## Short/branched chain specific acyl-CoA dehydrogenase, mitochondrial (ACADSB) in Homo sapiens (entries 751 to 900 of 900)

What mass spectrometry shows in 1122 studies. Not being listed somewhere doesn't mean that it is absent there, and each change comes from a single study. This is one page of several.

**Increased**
human iPSC-derived cardiomyocytes | day 60 vs day 5 of maturation, wild type | 1.7× (n=3)
human iPSC-derived cardiomyocytes | day 60 vs day 5 of maturation, cTnC D65A mutant | 2.4× (n=3)
human KOLF2.1J iPSCs differentiated into neurons in culture | day 7 of neuronal differentiation vs undifferentiated iPSCs | 1.9× (n=5)
human KOLF2.1J iPSCs differentiated into neurons in culture | day 10 of neuronal differentiation vs undifferentiated iPSCs | 2.3× (n=5)
human KOLF2.1J iPSCs differentiated into neurons in culture | day 14 of neuronal differentiation vs undifferentiated iPSCs | 2.3× (n=5)
human KOLF2.1J iPSCs differentiated into neurons in culture | day 21 of neuronal differentiation vs undifferentiated iPSCs | 2.1× (n=5)
human KOLF2.1J iPSCs differentiated into neurons in culture | day 28 of neuronal differentiation vs undifferentiated iPSCs | 1.9× (n=5)
human NGN3-inducible iPSC-derived neurons (NGN3m line) differentiated in culture | day 1 vs day 0 of doxycycline-induced NGN3 differentiation | 1.8× (n=3)
human NGN3-inducible iPSC-derived neurons (NGN3m line) differentiated in culture | day 3 vs day 0 of doxycycline-induced NGN3 differentiation | 1.6× (n=3)
human NGN3-inducible iPSC-derived neurons (NGN3m line) differentiated in culture | day 5 vs day 0 of doxycycline-induced NGN3 differentiation | 2.2× (n=3)
human Ff-I01 iPSCs differentiated into hepatocyte-like cells in 2D culture | day 13 of differentiation vs day 0 iPSCs | 4× (n=3)
human Ff-I01 iPSCs differentiated into hepatocyte-like cells in 2D culture | day 17 of differentiation vs day 0 iPSCs | 32× (n=2)
human Ff-I01 iPSCs differentiated into hepatocyte-like cells in 2D culture | day 21 of differentiation vs day 0 iPSCs | 32× (n=3)
human jejunal enteroids derived from adult stem cells | basal-out suspension culture vs Matrigel culture, both in differentiation medium for 6 days | 2× (n=4)
human jejunal enteroids derived from adult stem cells | apical-out suspension culture vs Matrigel culture, both in differentiation medium for 6 days | 6.1× (n=4)
human JMSU1 bladder cancer cells | erdafitinib-resistant vs parental | 1.5× (n=3)
human K562 cells with SNORD127 gene inactivated | PMA vs untreated, in SNORD127-inactivated cells | 1.9× (n=3)
human K562 cells with SNORD98 gene inactivated | PMA vs untreated, in SNORD98-inactivated cells | 2× (n=4)
human K562 cells with SNORD91A gene inactivated | PMA vs untreated, in SNORD91A-inactivated cells | 1.9× (n=4)
human K562 cells stably transduced with a lentiviral vector | LIN28A overexpression vs empty vector | 1.3× (n=3)
immortalized human KM155C25 skeletal muscle satellite cells | differentiation day 1 (24 h) vs proliferating myoblasts (day -1) | 1.4× (n=3)
immortalized human KM155C25 skeletal muscle satellite cells | differentiation day 2 (48 h) vs proliferating myoblasts (day -1) | 1.5× (n=3)
fresh-frozen tumour tissue from patients with liver or bile duct cancers | hepatocellular carcinoma vs intrahepatic cholangiocarcinoma on normal liver | 3.2× (n=6)
human LNCaP prostate cancer cells grown as 3D organoids in matrix | bicalutamide-resistant vs parental | 1.5× (n=4)
human LNCaP prostate cancer cells grown as 3D organoids in matrix | apalutamide-resistant vs parental | 1.7× (n=4)
human LNCaP prostate cancer cells vs human RWPE-1 benign prostate epithelial cells | LNCaP prostate cancer cells vs benign RWPE-1 cells, both in MEM | 4.8× (n=3)
human LNCaP cells grown in charcoal-stripped serum medium | 10 nM R1881 vs ethanol vehicle | 1.6× (n=3)
human LNCaP cells | compound T (48 h) vs DMSO | 1.6× (n=3)
human LUHMES cells differentiated towards neurons in culture | day 15 of differentiation vs day 0, wild type | 2.4× (n=3)
human MCF-7 breast cancer cells FACS-sorted from 3D spheroids | co-culture with neural progenitor cells vs spheroids alone | 1.9× (n=4)
human MCF7 breast cancer cells | STARD7 shRNA knockdown vs control shRNA | 1.7× (n=3)
human MCF7 breast cancer cells | long-term estrogen deprivation vs parental regular medium | 1.5× (n=3)
human MDA-MB-231 breast cancer cells | palbociclib (7 days) vs DMSO, in serum-containing medium | 1.4× (n=2)
human MDA-MB-231 breast cancer cells | palbociclib (7 days) vs DMSO, serum-free medium for the last 24 h | 1.3× (n=3)
human MHH-ES-1 Ewing sarcoma cells with doxycycline-inducible EWSR1-FLI1 shRNA | doxycycline-induced EWSR1-FLI1 knockdown vs untreated | 2.1× (n=3)
human MOLM-14 acute myeloid leukemia cells | crenolanib plus HPI-1 combination vs DMSO control | 1.3× (n=3)
human NB1 neuroblastoma cells | ALKAL2 with lorlatinib vs ALKAL2 alone, 24 h | 1.4× (n=2)
human OCI-Ly18 diffuse large B cell lymphoma cells | DOT1L inhibitor plus EZH2 inhibitor vs DMSO | 1.5× (n=4)
human OMM2.5 uveal melanoma cells expressing Cas9 with a doxycycline-inducible CDS2 sgRNA | doxycycline-induced CDS2 knockout vs DMSO vehicle | 1.5× (n=3)
human PANC-1 pancreatic cancer cells | RMC-7977 (168 h) vs DMSO | 2× (n=3)
human PaTu-8902 pancreatic cancer cells | 500 nM brequinar (7 days) vs DMSO | 1.6× (n=3)
human PaTu-8902 pancreatic cancer cells | 5 uM brequinar (7 days) vs DMSO | 1.5× (n=3)
human PaTu-8988T pancreatic cancer cells | 5 uM brequinar (24 h) vs DMSO | 1.4× (n=3)
human RD-ES Ewing sarcoma cells with doxycycline-inducible EWSR1-FLI1 shRNA | doxycycline-induced EWSR1-FLI1 knockdown vs untreated | 1.5× (n=3)
human ReNcell neural stem cells differentiated into neurons | day 3 vs day 0 of neuronal induction, 2D culture | 1.4× (n=2)
human ReNcell neural stem cells differentiated into neurons | day 8 vs day 0 of neuronal induction, 2D culture | 1.7× (n=2)
human ReNcell neural stem cells differentiated into neurons | day 18 vs day 0 of neuronal induction, 2D culture | 1.5× (n=2)
human ReNcell neural stem cells differentiated into neurons | day 3 vs day 0 of neuronal induction, 3D culture | 1.5× (n=2)
human ReNcell neural stem cells differentiated into neurons | day 18 vs day 0 of neuronal induction, 3D culture | 1.5× (n=2)
human SH-SY5Y neuroblastoma cells | FT671 vs DMSO, undifferentiated | 1.7× (n=3)
human SH-SY5Y neuroblastoma cells | retinoic acid in 10% FBS for 6 days vs undifferentiated | 1.5× (n=3)
human SH-SY5Y neuroblastoma cells | differentiation for 10 days vs undifferentiated, wild type | 2× (n=3)
vastus lateralis skeletal muscle of adult men | long-term endurance training vs untrained, in men | 1.4× (n=9)
vastus lateralis skeletal muscle of adult women | long-term endurance training vs untrained, in women | 1.4× (n=8)
human SK-ES-1 Ewing sarcoma cells with doxycycline-inducible EWSR1-FLI1 shRNA | doxycycline-induced EWSR1-FLI1 knockdown vs untreated | 1.5× (n=3)
human SUM159 breast cancer cells | MZ1-resistant vs parental | 1.9× (n=4)
intact dorsal forebrain-enriched telencephalic organoids grown from human H9 embryonic stem cells | day 60 vs day 40 | 1.3× (n=3)
PMA-differentiated human THP-1 macrophages | MVA infection (12 h) vs mock-infected (12 h) | 1.5× (n=2)
PMA-differentiated human THP-1 macrophages | MVA infection with cytosine arabinoside (12 h) vs mock-infected (12 h) | 1.4× (n=2)
PMA-differentiated human THP-1 macrophages vs human THP-1 cells | PMA-differentiated M0 macrophages vs undifferentiated THP-1 monocytes | 1.8× (n=3)
human naive pluripotent stem cells differentiated in 2D culture toward trophectoderm | 2% DMSO vs N2B27 medium without DMSO | 2.1×
human U251 glioblastoma cells | 10 µM L41 (72 h) vs untreated | 1.5× (n=3)
human U-2 OS osteosarcoma cells | 32 °C vs 37 °C in non-silencing control cells | 1.5× (n=4)
human UM-Chor1 chordoma cells expressing Cas9 | TBXT-inhibiting DARPin D4 vs control DARPin E3_5, both with non-targeting sgRNA | 1.5× (n=3)
human WaGa Merkel cell carcinoma cells | TA shRNA knockdown vs no knockdown, both with doxycycline for 9 days | 1.8× (n=3)
human WaGa Merkel cell carcinoma cells | TA shRNA knockdown vs wild type (10 days) | 2.1× (n=3)
human WERI-RB1 retinoblastoma cells | etoposide-resistant WERI-ETOR vs parental WERI-RB1 | 1.9× (n=5)

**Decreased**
human A1847 ovarian cancer cells | dBET6-resistant vs parental | 4× (n=4)
human A1847 ovarian cancer cells | thalidomide-degrader-resistant vs parental | 3.3× (n=4)
human A549 lung carcinoma cells | PRDX6 knockdown vs control siRNA | quantified only in Control (n=3)
ascending colon biopsies from pediatric patients | ulcerative colitis affected area vs control | 2.9× (n=30)
primary B cells isolated from human peripheral blood and cultured | EBV infection (2 days) vs uninfected | 1.4× (n=3)
primary B cells isolated from human peripheral blood and cultured | EBV infection (4 days) vs uninfected | 1.4× (n=3)
primary B cells isolated from human peripheral blood and cultured | EBV infection (7 days) vs uninfected | 1.3× (n=3)
human BT-549 breast cancer cells vs human MCF-10A breast epithelial cells | BT-549 triple-negative breast cancer cells vs non-tumorigenic MCF-10A cells | 92× (n=9)
engineered cardiac microtissues from human embryonic stem cell-derived cardiomyocytes and fibroblasts | hESC-macrophage engraftment vs no macrophages, day 3 | 1.7× (n=7)
engineered cardiac microtissues from human embryonic stem cell-derived cardiomyocytes and fibroblasts | hESC-macrophage engraftment vs no macrophages, day 14 | 1.5× (n=9)
human cerebral organoids derived from stem cells | day 43 vs day 0 of differentiation | 1.3× (n=4)
human cerebral organoids derived from stem cells | day 70 vs day 0 of differentiation | 1.4× (n=4)
human cerebral organoids derived from stem cells | day 120 vs day 0 of differentiation | 1.4× (n=4)
colon tissue from colorectal cancer patients | colorectal cancer tumor vs adjacent normal tissue | 1.6× (n=45)
colon mucosa from surgical resections of humans | inflamed Crohn's disease vs non-IBD control | 1.7× (n=8)
colorectal carcinoma tissue vs colorectal adenoma tissue | colorectal cancer vs adenoma | 1.9× (n=30)
human H9 embryonic stem cells grown on Matrigel after passage on mouse feeder fibroblasts | DAP5 shRNA knockdown vs non-targeting shRNA | 2.5× (n=4)
microdissected parenchymal regions of pancreas from pancreatic ductal adenocarcinoma patients | neoplastic parenchyma vs histologically healthy acinar parenchyma | 2.6× (n=9)
human HaCaT keratinocyte cell pellets | IL-1β vs vehicle control | 1.5× (n=5)
human HCT116 colorectal cancer cells | BRG1 knockout after 8 months vs early time point | 1.4× (n=2)
human HDMB03 Group 3 medulloblastoma cells | SMARCA4 knockdown vs control | 1.6× (n=4)
human HEK293 cells | COX6B1 knockout vs wild type | 1.5× (n=3)
human HEK293T cells | chronic heat stress 39 °C for 4 days vs 37 °C, Hsp90α knockout | 1.6× (n=3)
hepatic progenitor cells (day 9 of differentiation) derived from human embryonic stem cells | HNF4A DNA-binding domain deletion vs wild type, at day 9 | 3.7× (n=4)
immature hepatocytes (day 16 of differentiation) derived from human embryonic stem cells | HNF4A DNA-binding domain deletion vs wild type, at day 16 | 7.9× (n=4)
laser-microdissected inner epidermis (excluding stratum corneum) of human skin biopsies | lesional vs non-lesional skin of psoriasis patients | 1.9× (n=8)
laser-microdissected inner epidermis (excluding stratum corneum) of human skin biopsies | lesional psoriasis skin vs healthy control skin | 2× (n=8)
human Ff-I01 iPSCs differentiated into hepatocyte-like cells in 2D culture | day 7 of differentiation vs day 0 iPSCs | 1.4× (n=3)
adjacent non-tumour kidney tissue from patients with chromophobe renal cell carcinoma | chromophobe renal cell carcinoma tumour vs adjacent healthy kidney tissue | 11× (n=10)
formalin-fixed paraffin-embedded kidney explant tissue from humans | diabetic kidney disease vs non-diseased kidney | 1.6× (n=5)
kidney organoids differentiated from human induced pluripotent stem cells | day 34 vs day 22 of differentiation | 2.4× (n=3)
liver tissue from patients with hepatocellular carcinoma | hepatocellular carcinoma tumor vs adjacent non-tumor tissue | 4× (n=124)
liver tissue of hepatocellular carcinoma patients | hepatocellular carcinoma tumor vs matched adjacent non-tumor tissue | 4.4× (n=8)
formalin-fixed paraffin-embedded liver tissue from patients with hepatocellular carcinoma | lymphocyte-rich hepatocellular carcinoma vs adjacent normal tissue | 1.8× (n=13)
immune cell-depleted cell pellets (tumor, hepatocyte and stromal cells) from liver tissue of patients with hepatocellular carcinoma | hepatocellular carcinoma tumor vs adjacent non-tumorous liver | 2.1× (n=29)
RIPA-soluble protein fraction of human liver tissue | severe alcohol-related hepatitis vs healthy liver | 5.4× (n=11)
RIPA-insoluble protein fraction of human liver tissue | severe alcohol-related hepatitis vs healthy liver | 5.3× (n=11)
RIPA-insoluble protein fraction of human liver tissue | severe alcohol-related hepatitis vs alcohol-related cirrhosis | 2.5× (n=11)
soluble nuclear fraction of human MB135 myoblasts with inducible PABPN1 Ala16 | doxycycline-induced expanded PABPN1 (Ala16) vs vehicle | 1.7× (n=3)
human MDA-MB-231 triple-negative breast cancer cells | TR-57 (150 nM, 48 h) vs DMSO vehicle | 3.4× (n=11)
human MDA-MB-231 breast cancer cells vs human MCF-10A breast epithelial cells | MDA-MB-231 triple-negative breast cancer cells vs non-tumorigenic MCF-10A cells | 4.5× (n=9)
primary human myotubes differentiated in culture from skeletal muscle myoblasts in serum-free medium | IGF1 supplementation vs none, day 3 of differentiation | 1.6× (n=4)
formalin-fixed paraffin-embedded pancreas tissue from people | acinar cell carcinoma vs normal | 1.8× (n=9)
formalin-fixed paraffin-embedded pancreas tissue from people | pancreatoblastoma vs normal | 2.2× (n=9)
formalin-fixed paraffin-embedded pancreas tissue from people | pancreatic ductal adenocarcinoma vs normal | 3.5× (n=9)
human RD embryonal rhabdomyosarcoma cells | STAU1 knockdown vs control | 1.9× (n=3)
human pluripotent stem cells differentiating into cerebral organoids | 4 days vs 0 min of differentiation | 1.5× (n=4)
human pluripotent stem cells differentiating into cerebral organoids | 8 days vs 0 min of differentiation | 1.5× (n=4)
trophoblast organoids derived from human trophoblast stem cells | BAP1 overexpression vs control | 1.5× (n=3)
chromatin fraction of human U2OS ARH3 knockout cells | olaparib vs DMSO, both ARH3 knockout with 90 min H2O2 | 2.6× (n=4)
tissue-engineered human veins | reconditioning with whole blood vs decellularized | 1.4× (n=15)
visceral abdominal adipose tissue of adults | severe obesity vs non-obese controls | 1.6× (n=16)

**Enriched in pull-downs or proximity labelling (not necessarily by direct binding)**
streptavidin pull-downs of biotin-labelled proteins from human HEK293 cells expressing mitochondrial matrix-targeted APEX2 | MTS-APEX2 labelling pull-down vs negative control | 12× (n=3)
anti-GFP pull-downs from human HEK293 cells | GFP-NRBP1 pull-down vs wild-type cells (no GFP), both treated with 0.5 M sorbitol for 30 min | 2.9× (n=5, technical repeats)
antibody-guided proximity-labeling pull-downs from human HEK293T cells | anti-SSBP1 antibody vs control IgG | 9.1× (n=3)
Strep affinity pull-downs from human HEK293T cells | TwinStrep-AMPK alpha1 pull-down vs vector control pull-down | 8.4× (n=3)
Strep-Tactin pull-downs from human HEK293T cell lysate | ubiquitin pull-down vs empty beads | 6.5× (n=3)
streptavidin pull-downs of biotinylated proteins from human HEK293 T-REx cells expressing miniTurboID-V5 | PRICKLE2 miniTurboID vs miniTurboID alone | 3.4× (n=5)
probe-labelled proteins enriched by NeutrAvidin pull-down from human Jurkat cells | probe 5a (2 µM, 1 h) vs DMSO | 3.1× (n=3)
anti-HSP27 immunoprecipitations from human LNCaP prostate cancer cells | HSP27 immunoprecipitation vs beads-only control | 2.8× (n=3)
anti-HA pull-downs from human SH-SY5Y cells stably expressing HA-FLAG-tagged proteins | HA-FLAG-CCNF pull-down vs HA-FLAG-TBC1D7 pull-down | quantified only in CCNF bait (n=3)

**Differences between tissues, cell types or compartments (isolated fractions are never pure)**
Homo sapiens | primary adipocytes vs stromal vascular fraction | 1.9× higher (n=7)
extracellular vesicles isolated by density gradient from postmortem brain tissue of individuals with Alzheimer's disease | density fraction 7 (mitochondria-enriched EVs) vs fraction 4 (endo-lysosomal-enriched EVs) | 1.8× higher (n=8)
extracellular vesicles isolated by density gradient from postmortem brain tissue of individuals with Alzheimer's disease | density fraction 8 vs fraction 1 | 3× higher (n=5)
Homo sapiens CD4+ T cells | membrane/organelle fraction vs cytosol, resting cells | 7.4× higher (n=3)
Homo sapiens cultured cells | nucleus vs cytoplasm in mock-infected cells | 11× lower (n=4)
laser-capture microdissected formalin-fixed lung tissue from humans | fibroblastic foci vs IPF alveoli | 1.6× lower (n=12)
Homo sapiens | hepatic stellate cells vs hepatocytes | 100× lower (n=3)
Homo sapiens | HepG2 cells vs PH5CH hepatocytes | 16× higher (n=3)
Homo sapiens | Huh-7 Lunet hepatoma cells vs HEK293 cells | 1.8× higher (n=4)
Homo sapiens | HUVECs vs iPSCs | 2.5× lower (n=3)
Homo sapiens iPSC-derived cortical neurons | neurites vs somata, wild-type ZNF804A | 1.6× lower (n=5)
Homo sapiens | KURAMOCHI vs OVSAHO cells | 6.3× lower (n=6)
Homo sapiens | KURAMOCHI vs CAOV3 cells | 2.5× lower (n=6)
Homo sapiens | liver sinusoidal endothelial cells vs hepatocytes | 370× lower (n=3)
extracellular vesicles from human MDA-MB-231 breast cancer cells | MoVes vs small EVs | 11× higher (n=3)
human neural stem cells | nucleus vs whole cell input | 2.7× lower (n=4)
human neural stem cells | nucleus vs cytosol | 3.5× lower (n=4)
Homo sapiens | hSYN1::dTomato+ neurons vs SOX2::EGFP+ progenitors at day 60 | 1.6× higher (n=3)
Homo sapiens | RKO cells vs iPSCs | 2.8× higher (n=3)
Homo sapiens skeletal muscle | type II vs type I fibers, before training | 1.5× lower (n=12)
Homo sapiens | skull vs vertebra | 1.6× higher (n=15)
Homo sapiens | subacromial bursa vs supraspinatus tendon | 1.5× higher (n=7)